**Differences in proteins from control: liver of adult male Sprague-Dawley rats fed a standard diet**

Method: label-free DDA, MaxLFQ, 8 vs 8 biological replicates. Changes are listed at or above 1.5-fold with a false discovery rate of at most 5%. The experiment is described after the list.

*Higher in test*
Mt1 (Metallothionein-1): 61×, 8/8 agree; Mt2 (Metallothionein-2): 48×, 8/8 agree; Gsta5 (Glutathione S-transferase alpha-5): 14×, 8/8 agree; Cyp2b1 (Cytochrome P450 2B1): 7.5×, 8/8 agree; Cyp2b2 (Cytochrome P450 2B2): 6.1×, 8/8 agree; Akr7a3 (Aldo-keto reductase family 7 member A3): 5.5×, 8/8 agree; Ugt1a1: 4.2×, 8/8 agree; Aldh1a7 (Aldehyde dehydrogenase, cytosolic 1): 4.2×, 8/8 agree; Ugt2b1 (UDP-glucuronosyltransferase 2B1): 3.8×, 8/8 agree; Cryl1 (Lambda-crystallin homolog): 3.7×, 8/8 agree; Ugt1a1: 3.1×, 8/8 agree; Gsta2 (Glutathione S-transferase alpha-2): 2.8×, 8/8 agree; Akr1b8: 2.5×, 8/8 agree; Ces2h (Carboxylic ester hydrolase): 2.5×, 8/8 agree; Pir (Pirin): 2.4×, 8/8 agree; Nqo1 (NAD(P)H dehydrogenase [quinone] 1): 2.4×, 8/8 agree; Ephx1 (Epoxide hydrolase 1): 2.3×, 8/8 agree.
Ces2a (Pyrethroid hydrolase Ces2a): 2.3×, 8/8 agree; Cyp2c12 (Cytochrome P450 2C12, female-specific): 2.3×, 8/8 agree; Csad (Cysteine sulfinic acid decarboxylase): 2.2×, 8/8 agree; Aldh1a1 (Aldehyde dehydrogenase 1A1): 2.1×, 8/8 agree; Sqle (Squalene monooxygenase): 2×, 7/8 agree; Cyp2c6 (Cytochrome P450 2C6): 1.9×, 8/8 agree; Fdft1 (Squalene synthase): 1.9×, 8/8 agree; Sugct (Succinyl-CoA:glutarate CoA-transferase): 1.9×, 8/8 agree; Cyp51a1 (Lanosterol 14-alpha demethylase): 1.8×, 8/8 agree; Cyp1a2 (Cytochrome P450 1A2): 1.8×, 8/8 agree; Idi1 (Isopentenyl-diphosphate Delta-isomerase 1): 1.8×, 8/8 agree; Me1 (Malic enzyme): 1.8×, 7/8 agree; Apoa2 (Apolipoprotein A-II): 1.8×, 8/8 agree; Scp2 (Sterol carrier protein 2): 1.8×, 8/8 agree; Cbr1 (Carbonyl reductase [NADPH] 1): 1.8×, 8/8 agree; Chchd4 (Mitochondrial intermembrane space import and assembly protein 40): 1.7×, 8/8 agree; Gsta1 (Glutathione S-transferase alpha-1): 1.7×, 8/8 agree.
Abcc3 (ATP-binding cassette sub-family C member 3): 1.7×, 7/7 agree; Acat2 (Acetyl-CoA acetyltransferase, cytosolic): 1.7×, 8/8 agree; Q63010 (Liver carboxylesterase B-1): 1.7×, 8/8 agree; Gsr (Glutathione reductase): 1.7×, 8/8 agree; Chchd6 (MICOS complex subunit Mic25): 1.7×, 8/8 agree; Ugdh (UDP-glucose 6-dehydrogenase): 1.7×, 8/8 agree; Ces1c (Carboxylesterase 1C): 1.7×, 8/8 agree; Cnp (2',3'-cyclic-nucleotide 3'-phosphodiesterase): 1.7×, 8/8 agree; Slc22a1 (Solute carrier family 22 member 1): 1.7×, 8/8 agree; Cpq (Carboxypeptidase Q): 1.7×, 8/8 agree; Mgst2 (Microsomal glutathione S-transferase 2): 1.6×, 8/8 agree; Htatip2 (Protein HTATIP2): 1.6×, 8/8 agree; Gstm1 (Glutathione S-transferase Mu 1): 1.6×, 8/8 agree; Plin3 (Perilipin): 1.6×, 8/8 agree; Ehhadh (Peroxisomal bifunctional enzyme): 1.6×, 8/8 agree; Gstp1 (Glutathione S-transferase P): 1.6×, 8/8 agree; Acaa1a (3-ketoacyl-CoA thiolase A, peroxisomal): 1.6×, 8/8 agree.
Cyp8b1 (Cytochrome P450 family 8 subfamily B member 1): 1.6×, 8/8 agree; Apon: 1.6×, 8/8 agree; Entpd5 (Ectonucleoside triphosphate diphosphohydrolase 5): 1.6×, 8/8 agree; Pdf (Peptide deformylase): 1.6×, 6/6 agree; Cyp3a1 (Cytochrome P450 3A1): 1.6×, 8/8 agree; Ecpas (Ecm29 proteasome adaptor and scaffold): 1.5×, 8/8 agree; Cyp3a23-3a1 (Cytochrome P450 3A): 1.5×, 8/8 agree; Cdo1 (Cysteine dioxygenase type 1): 1.5×, 8/8 agree; Cyp4a10 (Cytochrome P450 4A10): 1.5×, 8/8 agree; Diablo (Diablo IAP-binding mitochondrial protein): 1.5×, 8/8 agree; Mvk (Mevalonate kinase): 1.5×, 8/8 agree; Amt (Aminomethyltransferase): 1.5×, 8/8 agree; Psmb5 (Proteasome subunit beta type-5): 1.5×, 8/8 agree; Ido2 (Indoleamine 2,3-dioxygenase 2): 1.5×, 8/8 agree; Mvd (Diphosphomevalonate decarboxylase): 1.5×, 8/8 agree.

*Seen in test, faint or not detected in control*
Acaa1b (3-ketoacyl-CoA thiolase B, peroxisomal): 7/8 replicates.

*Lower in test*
Acat1 (Acetyl-CoA acetyltransferase, mitochondrial): 3.2×, 8/8 agree; Cyp3a2 (Cytochrome P450 3A2): 2.8×, 8/8 agree; Phf11 (PHD finger protein 11): 2.4×, 5/5 agree; Acnat2 (Acyl-coenzyme A amino acid N-acyltransferase 2): 2.3×, 8/8 agree; Hadha (Trifunctional enzyme subunit alpha, mitochondrial): 2.3×, 8/8 agree; Aadac (Arylacetamide deacetylase): 2.2×, 8/8 agree; Hadhb (Trifunctional enzyme subunit beta, mitochondrial): 2.2×, 8/8 agree; Gusb (Beta-glucuronidase): 2.2×, 8/8 agree; Fmo5 (Flavin-containing monooxygenase 5): 2.2×, 8/8 agree; Ca3 (Carbonic anhydrase 3): 2.1×, 8/8 agree; Steap3 (Metalloreductase STEAP3): 2.1×, 8/8 agree.
Rup2l1 (Urinary protein 2): 1.9×, 8/8 agree; Fggy (FGGY carbohydrate kinase domain-containing protein): 1.9×, 8/8 agree; Gpt (Alanine aminotransferase 1): 1.8×, 7/8 agree; Cyp2e1 (Cytochrome P450 2E1): 1.8×, 8/8 agree; A0A0G2JUZ5: 1.7×, 8/8 agree; Gpt2 (alanine transaminase): 1.7×, 8/8 agree; Mtfr1l (Mitochondrial fission regulator 1-like): 1.7×, 8/8 agree; Anpep (Aminopeptidase N): 1.7×, 8/8 agree; Gls2 (Glutaminase liver isoform, mitochondrial): 1.7×, 8/8 agree; Gk (Glycerol kinase): 1.6×, 8/8 agree; Gpd2 (Glycerol-3-phosphate dehydrogenase, mitochondrial): 1.6×, 8/8 agree.
Tppp (Tubulin polymerization-promoting protein): 1.5×, 7/7 agree; Sult1c2a (Sulfotransferase 1C2A): 1.5×, 7/8 agree; Tymp (Thymidine phosphorylase): 1.5×, 8/8 agree; Gchfr (GTP cyclohydrolase 1 feedback regulatory protein): 1.5×, 8/8 agree; Aldh1b1 (Aldehyde dehydrogenase X, mitochondrial): 1.5×, 7/8 agree; Prodh2 (Hydroxyproline dehydrogenase): 1.5×, 8/8 agree.

What differed: high-dose disulfiram vs control diet. Male Sprague-Dawley rats were fed a standard diet with or without disulfiram at 200 mg/kg body weight for 12 weeks, and their liver proteomes were compared by label-free mass spectrometry. Disulfiram is an aldehyde dehydrogenase inhibitor used against alcohol dependence, although in mice in the same study it raised hepatic ALDH2 activity. Its metabolite diethyldithiocarbamate chelates metals such as copper and zinc.

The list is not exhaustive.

Metallothioneins 1 and 2 rise most steeply, alongside classic phase II and antioxidant-response enzymes such as Gsta5, Akr7a3, Nqo1 and Ephx1, and the phenobarbital-type P450s Cyp2b1 and Cyp2b2. Several cholesterol synthesis enzymes (Sqle, Fdft1, Cyp51a1, Idi1) also increase. Mitochondrial β-oxidation enzymes (Acat1, Hadha, Hadhb), Cyp3a2 and Cyp2e1 decrease.